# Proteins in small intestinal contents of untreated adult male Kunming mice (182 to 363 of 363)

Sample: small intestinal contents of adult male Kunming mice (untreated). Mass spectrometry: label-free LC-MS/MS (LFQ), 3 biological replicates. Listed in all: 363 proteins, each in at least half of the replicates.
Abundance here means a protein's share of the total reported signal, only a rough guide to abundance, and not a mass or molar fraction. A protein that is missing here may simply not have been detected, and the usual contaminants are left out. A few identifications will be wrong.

| rank | gene | protein | abundance (%) | detected in |
| --- | --- | --- | --- | --- |
| 182 | Lta4h | Leukotriene A-4 hydrolase | 0.075 | 3/3 |
| 183 | Ada | Adenosine deaminase | 0.075 | 3/3 |
| 184 | Nherf1 | Na(+)/H(+) exchange regulatory cofactor NHE-RF1 | 0.074 | 3/3 |
| 185 | Plec | Plectin | 0.074 | 3/3 |
| 186 | Arpc2 | Actin-related protein 2/3 complex subunit 2 | 0.074 | 3/3 |
| 187 | Acy1 | Aminoacylase-1 | 0.072 | 3/3 |
| 188 | Ces2e | Pyrethroid hydrolase Ces2e | 0.071 | 3/3 |
| 189 | Serpinb1a | Leukocyte elastase inhibitor A | 0.07 | 3/3 |
| 190 | Cdh17 | Cadherin-17 | 0.069 | 3/3 |
| 191 | Hspa9 | Stress-70 protein, mitochondrial | 0.069 | 3/3 |
| 192 | Enpep | Glutamyl aminopeptidase | 0.069 | 3/3 |
| 193 | Rpl11 | Large ribosomal subunit protein uL5 | 0.069 | 3/3 |
| 194 | Ces1c | Carboxylesterase 1C | 0.068 | 3/3 |
| 195 | Slc5a1 | Sodium/glucose cotransporter 1 | 0.068 | 3/3 |
| 196 | Sod2 | Superoxide dismutase [Mn], mitochondrial | 0.068 | 3/3 |
| 197 | Rnpep | Aminopeptidase B | 0.068 | 3/3 |
| 198 | Cmya5 | Cardiomyopathy-associated protein 5 | 0.067 | 3/3 |
| 199 | Actg2/Acta1/Actc1/… | Actin, gamma-enteric smooth muscle | 0.066 | 2/3 |
| 200 | Glo1 | Lactoylglutathione lyase | 0.066 | 3/3 |
| 201 | Suox | Sulfite oxidase, mitochondrial | 0.066 | 3/3 |
| 202 | Slc15a1 | Solute carrier family 15 member 1 | 0.065 | 3/3 |
| 203 | Adk | Adenosine kinase | 0.065 | 3/3 |
| 204 | Ppa1 | Inorganic pyrophosphatase | 0.064 | 3/3 |
| 205 | Dnajb11 | DnaJ homolog subfamily B member 11 | 0.064 | 3/3 |
| 206 | Gspt1 | Eukaryotic peptide chain release factor GTP-binding subunit ERF3A | 0.064 | 3/3 |
| 207 | Akr1a1 | Aldo-keto reductase family 1 member A1 | 0.062 | 3/3 |
| 208 | Ces2a | Pyrethroid hydrolase Ces2a | 0.061 | 3/3 |
| 209 | Ctnnb1 | Catenin beta-1 | 0.059 | 3/3 |
| 210 | Dpysl2 | Dihydropyrimidinase-related protein 2 | 0.059 | 3/3 |
| 211 | Pnliprp1 | Inactive pancreatic lipase-related protein 1 | 0.059 | 3/3 |
| 212 | Cpb1 | carboxypeptidase B1 (Tissue) | 0.059 | 2/3 |
| 213 | Ndufa6 | NADH dehydrogenase [ubiquinone] 1 alpha subcomplex subunit 6 | 0.057 | 3/3 |
| 214 | Csrp1 | Cysteine and glycine-rich protein 1 | 0.057 | 3/3 |
| 215 | Atic | Bifunctional purine biosynthesis protein ATIC | 0.056 | 3/3 |
| 216 | Ndufb2 | NADH dehydrogenase [ubiquinone] 1 beta subcomplex subunit 2, mitochondrial | 0.056 | 3/3 |
| 217 | Flna | Filamin-A | 0.055 | 3/3 |
| 218 | Adh5 | Alcohol dehydrogenase class-3 | 0.055 | 3/3 |
| 219 | Hyou1 | Hypoxia up-regulated protein 1 | 0.055 | 3/3 |
| 220 | Cox4i1 | Cytochrome c oxidase subunit 4 isoform 1, mitochondrial | 0.055 | 3/3 |
| 221 | Clca1 | Calcium-activated chloride channel regulator 1 | 0.055 | 3/3 |
| 222 | Rps26 | Small ribosomal subunit protein eS26 | 0.053 | 2/3 |
| 223 | Ndufab1 | Acyl carrier protein, mitochondrial | 0.052 | 3/3 |
| 224 | Mvp | Major vault protein | 0.05 | 3/3 |
| 225 | Cox6b1 | Cytochrome c oxidase subunit 6B1 | 0.049 | 3/3 |
| 226 | Rpl35 | Large ribosomal subunit protein uL29 | 0.049 | 2/3 |
| 227 | Atp5pf | ATP synthase peripheral stalk subunit F6, mitochondrial | 0.049 | 3/3 |
| 228 | Rab1b | Ras-related protein Rab-1B | 0.047 | 3/3 |
| 229 | Ddx17 | Probable ATP-dependent RNA helicase DDX17 | 0.047 | 3/3 |
| 230 | Maoa | Amine oxidase [flavin-containing] A | 0.047 | 3/3 |
| 231 | Misp | Mitotic interactor and substrate of PLK1 | 0.045 | 3/3 |
| 232 | Sord | Sorbitol dehydrogenase | 0.045 | 3/3 |
| 233 | Hmga1 | High mobility group protein HMG-I/HMG-Y | 0.045 | 3/3 |
| 234 | Otc | Ornithine transcarbamylase, mitochondrial | 0.045 | 3/3 |
| 235 | Aldh6a1 | Methylmalonate-semialdehyde/malonate-semialdehyde dehydrogenase [acylating], mitochondrial | 0.044 | 3/3 |
| 236 | Aldh2 | Aldehyde dehydrogenase, mitochondrial | 0.043 | 2/3 |
| 237 | Hnrnpl | Heterogeneous nuclear ribonucleoprotein L | 0.043 | 3/3 |
| 238 | Aco1 | Cytoplasmic aconitate hydratase | 0.043 | 3/3 |
| 239 | Dnpep | Aspartyl aminopeptidase | 0.043 | 3/3 |
| 240 | Fabp1 | Fatty acid-binding protein, liver | 0.042 | 3/3 |
| 241 | Rpl9 | Large ribosomal subunit protein uL6 | 0.042 | 3/3 |
| 242 | Krt20 | Keratin, type I cytoskeletal 20 | 0.042 | 3/3 |
| 243 | Aco2 | Aconitate hydratase, mitochondrial | 0.041 | 3/3 |
| 244 | Gnpda1 | Glucosamine-6-phosphate deaminase 1 | 0.041 | 3/3 |
| 245 | Idh1 | Isocitrate dehydrogenase [NADP] cytoplasmic | 0.039 | 3/3 |
| 246 | Hpx | Hemopexin | 0.039 | 3/3 |
| 247 | Ybx1 | Y-box-binding protein 1 | 0.039 | 3/3 |
| 248 | Fbp2 | Fructose-1,6-bisphosphatase isozyme 2 | 0.039 | 3/3 |
| 249 | Hmgn2 | Non-histone chromosomal protein HMG-17 | 0.038 | 3/3 |
| 250 | Ndufa3 | NADH dehydrogenase [ubiquinone] 1 alpha subcomplex subunit 3 | 0.038 | 3/3 |
| 251 | Rpl7a | Large ribosomal subunit protein eL8 | 0.038 | 3/3 |
| 252 | Rrbp1 | Ribosome-binding protein 1 | 0.038 | 3/3 |
| 253 | Ola1 | Obg-like ATPase 1 | 0.038 | 3/3 |
| 254 | Cltc | Clathrin heavy chain 1 | 0.038 | 3/3 |
| 255 | Elavl1 | ELAV-like protein 1 | 0.037 | 2/3 |
| 256 | Tagln | Transgelin | 0.035 | 3/3 |
| 257 | Sec31a | Protein transport protein Sec31A | 0.035 | 3/3 |
| 258 | Sf3a1 | Splicing factor 3A subunit 1 | 0.035 | 3/3 |
| 259 | Eef1g | Elongation factor 1-gamma | 0.035 | 3/3 |
| 260 | Rps15a | Small ribosomal subunit protein uS8 | 0.034 | 3/3 |
| 261 | Mgst3 | Glutathione S-transferase 3, mitochondrial | 0.033 | 3/3 |
| 262 | Plin3 | Perilipin-3 | 0.033 | 3/3 |
| 263 | Rps27 | Small ribosomal subunit protein eS27 | 0.033 | 3/3 |
| 264 | Spcs2 | Signal peptidase complex subunit 2 | 0.033 | 3/3 |
| 265 | Muc13 | Mucin-13 | 0.033 | 3/3 |
| 266 | Reg3b | Regenerating islet-derived protein 3-beta | 0.033 | 3/3 |
| 267 | Esd | S-formylglutathione hydrolase | 0.032 | 3/3 |
| 268 | Akr7a2 | Aflatoxin B1 aldehyde reductase member 2 | 0.032 | 3/3 |
| 269 | Cope | Coatomer subunit epsilon | 0.032 | 3/3 |
| 270 | Sfpq | Splicing factor, proline- and glutamine-rich | 0.032 | 3/3 |
| 271 | Psma2 | Proteasome subunit alpha type-2 | 0.031 | 3/3 |
| 272 | Xdh | Xanthine dehydrogenase/oxidase | 0.031 | 3/3 |
| 273 | Rps10 | Small ribosomal subunit protein eS10 | 0.031 | 3/3 |
| 274 | H2-D1 | H-2 class I histocompatibility antigen, D-B alpha chain | 0.03 | 2/3 |
| 275 | Mtnd4 | NADH-ubiquinone oxidoreductase chain 4 | 0.03 | 3/3 |
| 276 | Pnliprp2 | Pancreatic lipase-related protein 2 | 0.03 | 3/3 |
| 277 | Arcn1 | Coatomer subunit delta | 0.03 | 3/3 |
| 278 | Rab7a/Rab27b/Rab27a | Ras-related protein Rab-7a | 0.03 | 3/3 |
| 279 | Rpn1 | Dolichyl-diphosphooligosaccharide--protein glycosyltransferase subunit 1 | 0.029 | 3/3 |
| 280 | Ugt2a1/Ugt2a2/Ugt2a3 | UDP-glucuronosyltransferase 2A1 | 0.029 | 3/3 |
| 281 | Naaladl1 | Aminopeptidase NAALADL1 | 0.029 | 3/3 |
| 282 | Gatd3 | Glutamine amidotransferase-like class 1 domain-containing protein 3, mitochondrial | 0.028 | 2/3 |
| 283 | Lct | Lactase | 0.028 | 3/3 |
| 284 | Akr1b1 | Aldo-keto reductase family 1 member B1 | 0.028 | 2/3 |
| 285 | Copb2 | Coatomer subunit beta' | 0.028 | 3/3 |
| 286 | Papss1 | Bifunctional 3'-phosphoadenosine 5'-phosphosulfate synthase 1 | 0.028 | 3/3 |
| 287 | Prpf19 | Pre-mRNA-processing factor 19 | 0.028 | 3/3 |
| 288 | Cps1 | Carbamoyl-phosphate synthase [ammonia], mitochondrial | 0.027 | 3/3 |
| 289 | Atp9a | Probable phospholipid-transporting ATPase IIA | 0.027 | 2/3 |
| 290 | Atp2a2/Atp2a1 | Sarcoplasmic/endoplasmic reticulum calcium ATPase 2 | 0.027 | 3/3 |
| 291 | Asns | Asparagine synthetase [glutamine-hydrolyzing] | 0.026 | 3/3 |
| 292 | Ppid | Peptidyl-prolyl cis-trans isomerase D | 0.025 | 2/3 |
| 293 | Fasn | Fatty acid synthase | 0.025 | 3/3 |
| 294 | 2200002D01Rik | RIKEN cDNA 2200002D01 gene | 0.025 | 2/3 |
| 295 | Psma1 | Proteasome subunit alpha type-1 | 0.025 | 3/3 |
| 296 | Fus | RNA-binding protein FUS | 0.025 | 2/3 |
| 297 | Rpl18 | Large ribosomal subunit protein eL18 | 0.025 | 2/3 |
| 298 | Mapk1ip1l | MAPK-interacting and spindle-stabilizing protein-like | 0.024 | 2/3 |
| 299 | Ndufa8 | NADH dehydrogenase [ubiquinone] 1 alpha subcomplex subunit 8 | 0.024 | 3/3 |
| 300 | Cisd1 | CDGSH iron-sulfur domain-containing protein 1 | 0.024 | 3/3 |
| 301 | Arhgdia | Rho GDP-dissociation inhibitor 1 | 0.024 | 3/3 |
| 302 | Nnt | NAD(P) transhydrogenase, mitochondrial | 0.024 | 3/3 |
| 303 | Mt-Cyb | Cytochrome b | 0.024 | 3/3 |
| 304 | Gclc | Glutamate--cysteine ligase catalytic subunit | 0.024 | 3/3 |
| 305 | Hspe1 | 10 kDa heat shock protein, mitochondrial | 0.024 | 3/3 |
| 306 | Txnrd1 | Thioredoxin reductase 1, cytoplasmic | 0.023 | 2/3 |
| 307 | Eif2s3y/Eif2s3x | Eukaryotic translation initiation factor 2 subunit 3, Y-linked | 0.023 | 3/3 |
| 308 | Eef1d | Elongation factor 1-delta | 0.023 | 3/3 |
| 309 | Vwa5a | von Willebrand factor A domain-containing protein 5A | 0.023 | 3/3 |
| 310 | Rnh1 | Ribonuclease inhibitor | 0.022 | 3/3 |
| 311 | Mtnd5 | NADH-ubiquinone oxidoreductase chain 5 | 0.022 | 3/3 |
| 312 | Lima1 | LIM domain and actin-binding protein 1 | 0.021 | 3/3 |
| 313 | Hnrnpd | Heterogeneous nuclear ribonucleoprotein D0 | 0.021 | 3/3 |
| 314 | Sult1b1 | Sulfotransferase 1B1 | 0.021 | 3/3 |
| 315 | Clca4a | Calcium-activated chloride channel regulator 4A | 0.021 | 2/3 |
| 316 | Enpp7 | Ectonucleotide pyrophosphatase/phosphodiesterase family member 7 | 0.02 | 3/3 |
| 317 | Amy1 | Alpha-amylase 1 | 0.02 | 3/3 |
| 318 | Lman2 | Vesicular integral-membrane protein VIP36 | 0.02 | 3/3 |
| 319 | Acox1 | Peroxisomal acyl-coenzyme A oxidase 1 | 0.02 | 3/3 |
| 320 | Cast | Calpastatin | 0.02 | 2/3 |
| 321 | Gpx1 | Glutathione peroxidase 1 | 0.02 | 3/3 |
| 322 | Uqcrb | Cytochrome b-c1 complex subunit 7 | 0.019 | 3/3 |
| 323 | Enpp3 | Ectonucleotide pyrophosphatase/phosphodiesterase family member 3 | 0.019 | 3/3 |
| 324 | Prdx4 | Peroxiredoxin-4 | 0.019 | 3/3 |
| 325 | Mat2a | S-adenosylmethionine synthase isoform type-2 | 0.019 | 3/3 |
| 326 | Aars1 | Alanine--tRNA ligase, cytoplasmic | 0.019 | 3/3 |
| 327 | Ndufs1 | NADH-ubiquinone oxidoreductase 75 kDa subunit, mitochondrial | 0.018 | 3/3 |
| 328 | Pak2 | Serine/threonine-protein kinase PAK 2 | 0.018 | 3/3 |
| 329 | Gatm | Glycine amidinotransferase, mitochondrial | 0.018 | 3/3 |
| 330 | Ssr1 | Translocon-associated protein subunit alpha | 0.017 | 3/3 |
| 331 | Pfkp | ATP-dependent 6-phosphofructokinase, platelet type | 0.017 | 3/3 |
| 332 | Psme2 | Proteasome activator complex subunit 2 | 0.016 | 2/3 |
| 333 | Cryl1 | Lambda-crystallin homolog | 0.015 | 2/3 |
| 334 | Ddost | Dolichyl-diphosphooligosaccharide--protein glycosyltransferase 48 kDa subunit | 0.015 | 2/3 |
| 335 | Eif5b | Eukaryotic translation initiation factor 5B | 0.015 | 3/3 |
| 336 | Pdia4 | Protein disulfide-isomerase A4 | 0.015 | 2/3 |
| 337 | Pgd | 6-phosphogluconate dehydrogenase, decarboxylating | 0.014 | 2/3 |
| 338 | Sri | Sorcin | 0.014 | 3/3 |
| 339 | Copa | Coatomer subunit alpha | 0.014 | 3/3 |
| 340 | Rpl5 | Large ribosomal subunit protein uL18 | 0.014 | 3/3 |
| 341 | Arhgap1 | Rho GTPase-activating protein 1 | 0.013 | 2/3 |
| 342 | Dlst | Dihydrolipoyllysine-residue succinyltransferase component of 2-oxoglutarate dehydrogenase complex, mitochondrial | 0.013 | 2/3 |
| 343 | Cpsf6 | Cleavage and polyadenylation specificity factor subunit 6 | 0.012 | 3/3 |
| 344 | Actn1 | Alpha-actinin-1 | 0.012 | 3/3 |
| 345 | Pitpna/Pitpnb | Phosphatidylinositol transfer protein alpha isoform | 0.012 | 2/3 |
| 346 | Ezr | Ezrin | 0.012 | 3/3 |
| 347 | Espn | Espin | 0.011 | 2/3 |
| 348 | Cand1 | Cullin-associated NEDD8-dissociated protein 1 | 0.01 | 3/3 |
| 349 | Col6a1 | Collagen alpha-1(VI) chain | 0.009 | 3/3 |
| 350 | Cela2a | Chymotrypsin-like elastase family member 2A | 0.0089 | 2/3 |
| 351 | Hnrnpa2b1 | Heterogeneous nuclear ribonucleoproteins A2/B1 | 0.0087 | 3/3 |
| 352 | Uso1 | General vesicular transport factor p115 | 0.0086 | 2/3 |
| 353 | Vdac2 | Non-selective voltage-gated ion channel VDAC2 | 0.0085 | 2/3 |
| 354 | Anp32b | Acidic leucine-rich nuclear phosphoprotein 32 family member B | 0.0084 | 2/3 |
| 355 | Ugdh | UDP-glucose 6-dehydrogenase | 0.0084 | 2/3 |
| 356 | Slc27a4 | Long-chain fatty acid transport protein 4 | 0.0076 | 3/3 |
| 357 | Eppk1 | Epiplakin | 0.0071 | 3/3 |
| 358 | Isyna1 | Inositol-3-phosphate synthase 1 | 0.007 | 2/3 |
| 359 | Rasl2-9/Ran | GTP-binding nuclear protein Ran, testis-specific isoform | 0.0066 | 2/3 |
| 360 | Mtch2 | Mitochondrial carrier homolog 2 | 0.0062 | 2/3 |
| 361 | Skic8 | Superkiller complex protein 8 | 0.0061 | 2/3 |
| 362 | Gda | Guanine deaminase | 0.0058 | 2/3 |
| 363 | Pmm2 | Phosphomannomutase 2 | 0.002 | 2/3 |